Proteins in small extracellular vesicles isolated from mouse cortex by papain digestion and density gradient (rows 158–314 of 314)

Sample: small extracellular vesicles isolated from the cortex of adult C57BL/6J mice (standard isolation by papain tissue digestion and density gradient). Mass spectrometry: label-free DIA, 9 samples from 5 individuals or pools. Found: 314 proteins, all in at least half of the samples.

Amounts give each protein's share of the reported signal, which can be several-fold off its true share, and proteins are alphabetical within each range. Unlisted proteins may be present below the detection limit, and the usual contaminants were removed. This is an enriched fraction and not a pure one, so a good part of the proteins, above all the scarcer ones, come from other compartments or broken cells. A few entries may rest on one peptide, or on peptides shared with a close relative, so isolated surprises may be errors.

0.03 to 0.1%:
- Acot7 | usual location: cytoplasm and cytosol
- Anxa2 | usual location: secreted and extracellular space
- Anxa6/Anxa4 | usual location: cytoplasm and melanosome
- Apmap | usual location: membrane
- Arl6ip5 | usual location: endoplasmic reticulum and cell membrane
- Atp9a/Atp9b | usual location: early endosome membrane and recycling endosome membrane
- Ca4 | usual location: cell membrane
- Cacna2d1/Cacna2d2 | usual location: membrane and cell membrane
- Cd9 | usual location: cell membrane and membrane
- Chmp4b | usual location: cytoplasm and cytosol
- Cox4i1 | usual location: mitochondrion
- Endod1 | usual location: secreted
- Epb41l2/Epb41l3/Epb41l1 | usual location: cytoplasm and cytoskeleton
- Gabra2/Gabra3/Gabra1 | usual location: postsynaptic cell membrane and cell membrane
- Gde1 | usual location: cell membrane and cytoplasmic vesicle membrane
- Gdi1/Gdi2 | usual location: cytoplasm and Golgi
- Got1 | usual location: cytoplasm
- Gpi | usual location: cytoplasm and secreted
- Hepacam | usual location: cytoplasm and cell membrane
- Itgam | usual location: cell membrane and membrane raft
- Itpr1 | usual location: endoplasmic reticulum and cytoplasmic vesicle
- Lamp2 | usual location: lysosome and endosome membrane
- Ldha/Ldhb | usual location: cytoplasm
- Ly6h | usual location: cell membrane
- Lynx1 | usual location: cell membrane and cell projection
- Ncam1 | usual location: cell membrane
- Negr1 | usual location: cell membrane
- Nmd3 | usual location: cytoplasm and nucleus
- Pdia3 | usual location: endoplasmic reticulum and melanosome
- Pgk1 | usual location: cytoplasm and cytosol
- Pip4k2a/Pip4k2b | usual location: cell membrane and nucleus
- Plpp3 | usual location: cell membrane and basolateral cell membrane
- Ppib | usual location: endoplasmic reticulum and melanosome
- Prdx2 | usual location: cytoplasm
- Prdx4/Prdx1 | usual location: cytoplasm and endoplasmic reticulum
- Rab7a | usual location: cytoplasmic vesicle and phagosome membrane
- Rpl11 | usual location: nucleus and nucleolus
- Rpl13a | usual location: cytoplasm
- Rpl4 | usual location: cytoplasm
- Rpn1 | usual location: endoplasmic reticulum
- Rps3 | usual location: cytoplasm and nucleus
- Rps8 | usual location: cytoplasm and membrane
- Sirt2 | usual location: nucleus and cytoplasm
- Slc2a1 | usual location: cell membrane and photoreceptor inner segment
- Slc38a3 | usual location: cell membrane and basolateral cell membrane
- Sptb/Sptbn1 | usual location: cytoplasm and cytoskeleton
- Them6 | usual location: secreted
- Tmem163 | usual location: cytoplasmic vesicle and secretory vesicle
- Tmx3 | usual location: endoplasmic reticulum
- Ttyh3 | usual location: cell membrane
- Tubb1/Tubb4b/Tubb5/… | usual location: cytoplasm and cytoskeleton

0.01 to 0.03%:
- Agpat1 | usual location: endoplasmic reticulum
- Agpat3 | usual location: endoplasmic reticulum and nucleus
- Aldh3a2 | usual location: membrane and microsome membrane
- Anxa7
- Ap1b1/Ap2b1 | usual location: cytoplasmic vesicle and clathrin-coated vesicle membrane
- Arg1 | usual location: cytoplasm and cytoplasmic granule
- Atp5f1b | usual location: mitochondrion
- Atp6ap2 | usual location: endoplasmic reticulum and lysosome
- Atp6v1c1 | usual location: cytoplasmic vesicle and secretory vesicle
- Atp6v1g2 | usual location: melanosome and cytoplasmic vesicle
- Atp6v1h | usual location: cytoplasmic vesicle and clathrin-coated vesicle membrane
- Bsg | usual location: cell membrane and photoreceptor inner segment
- Ca2 | usual location: cytoplasm and cell membrane
- Cd81 | usual location: cell membrane and basolateral cell membrane
- Cdh13 | usual location: cell membrane and cytoplasm
- Cds1/Cds2 | usual location: endoplasmic reticulum
- Cept1 | usual location: endoplasmic reticulum and nucleus
- Cisd2 | usual location: endoplasmic reticulum and mitochondrion
- Clcn3 | usual location: cytoplasmic vesicle and secretory vesicle membrane
- Cntnap1 | usual location: membrane and cell junction
- Cyfip2/Cyfip1 | usual location: cytoplasm and nucleus
- Dync1h1 | usual location: cytoplasm and cytoskeleton
- Emc1 | usual location: endoplasmic reticulum
- Enpp6 | usual location: cell membrane
- Entpd2 | usual location: cell membrane
- Erlin2/Erlin1 | usual location: endoplasmic reticulum
- Ezr/Msn/Rdx | usual location: apical cell membrane and cell projection
- Fabp4 | usual location: cytoplasm and nucleus
- Fam234b | usual location: membrane and Golgi
- Fasn | usual location: cytoplasm and melanosome
- Fscn1 | usual location: cytoplasm and cytosol
- Fxyd6 | usual location: cell membrane
- Gabbr1 | usual location: cell membrane and postsynaptic cell membrane
- Gdpd1 | usual location: cytoplasm and membrane
- Hacd3 | usual location: endoplasmic reticulum
- Hbb-b1/Hbb-y
- Hk1 | usual location: mitochondrion and cytoplasm
- Hpcal1/Hpca/Ncald | usual location: membrane
- Hyou1 | usual location: endoplasmic reticulum
- Lamp5 | usual location: cytoplasmic vesicle membrane and cell membrane
- Lman2l | usual location: endoplasmic reticulum and Golgi
- Lmbrd2 | usual location: cell membrane
- Lrp1 | usual location: cell membrane and membrane
- Lsamp | usual location: cell membrane
- Map2k1/Map2k2 | usual location: cytoplasm and cytoskeleton
- Mboat7 | usual location: endoplasmic reticulum
- Mlec | usual location: endoplasmic reticulum
- Mpdu1 | usual location: membrane
- Napb/Napa | usual location: membrane
- Napg | usual location: membrane and Golgi
- P4ha1 | usual location: endoplasmic reticulum
- Pcyox1 | usual location: lysosome
- Pcyox1l | usual location: secreted
- Pfkl/Pfkm/Pfkp | usual location: cytoplasm
- Preb | usual location: endoplasmic reticulum and nucleus
- Prxl2a | usual location: cytoplasm and secreted
- Reep5 | usual location: endoplasmic reticulum and sarcoplasmic reticulum membrane
- Rer1 | usual location: Golgi
- Rpl18 | usual location: cytoplasm and cytosol
- Rpl18a | usual location: cytoplasm
- Rpl30 | usual location: cytoplasm
- Rpl7 | usual location: cytoplasm
- Rpl7a | usual location: cytoplasm
- Rps15a | usual location: cytoplasm and nucleus
- Rps25 | usual location: cytoplasm
- Rps5 | usual location: cytoplasm and nucleus
- Slc2a13 | usual location: cell membrane
- Slc7a14 | usual location: lysosome
- Slc8a2 | usual location: cell membrane and basolateral cell membrane
- Slc9a7 | usual location: Golgi and recycling endosome membrane
- Snap91/Picalm | usual location: cell membrane and membrane
- Sod1 | usual location: cytoplasm and nucleus
- Sorl1 | usual location: Golgi and endosome membrane
- Sort1 | usual location: Golgi and endosome membrane
- Syn1/Syn2 | usual location: synapse and Golgi
- Sypl1 | usual location: cytoplasmic vesicle membrane and melanosome
- Tanc1 | usual location: postsynaptic density
- Tecr | usual location: endoplasmic reticulum
- Tmem109 | usual location: nucleus and endoplasmic reticulum
- Tmem167a | usual location: Golgi
- Wfs1 | usual location: endoplasmic reticulum and cytoplasmic vesicle
- Zmpste24 | usual location: endoplasmic reticulum and nucleus

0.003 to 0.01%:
- Alpl | usual location: cell membrane and extracellular vesicle membrane
- Cct3 | usual location: cytoplasm
- Cfl1/Cfl2/Dstn | usual location: nucleus and cytoplasm
- Ddost | usual location: endoplasmic reticulum
- Eftud2/Eef2 | usual location: nucleus
- Gstm1/Gstm5 | usual location: cytoplasm
- Mdh2 | usual location: mitochondrion
- Ncdn | usual location: cytoplasm and cytosol
- Ngef | usual location: cytoplasm and membrane
- Pacsin1/Pacsin2 | usual location: cytoplasm and cell projection
- Pdia6 | usual location: endoplasmic reticulum and cell membrane
- Phyhipl/Phyhip
- Prkaca/Prkacb | usual location: cytoplasm and cell membrane
- Prnp | usual location: cell membrane and Golgi
- Pygb/Pygm
- Rpl6 | usual location: cytoplasm and cytosol
- Rps18 | usual location: cytoplasm
- Rps9 | usual location: cytoplasm and nucleus
- Sec22b | usual location: endoplasmic reticulum and Golgi
- Snca/Sncb | usual location: cytoplasm and membrane
- Spcs2 | usual location: endoplasmic reticulum
- Tmem50b | usual location: endoplasmic reticulum and Golgi
- Uba1 | usual location: cytoplasm and mitochondrion

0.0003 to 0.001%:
- Rpl12 | usual location: cytoplasm